Mytilus galloprovincialis Arachidonate 5-lipoxygenase (MGAL_10B062342)

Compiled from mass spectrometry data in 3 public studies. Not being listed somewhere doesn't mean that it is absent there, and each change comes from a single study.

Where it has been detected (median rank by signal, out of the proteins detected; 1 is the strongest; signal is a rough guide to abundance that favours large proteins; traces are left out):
- gill | #290 of 3600 (1 study)
- oocytes | #660 of 2700 (1 study)
- hemocytes | #500 of 1100 (1 study)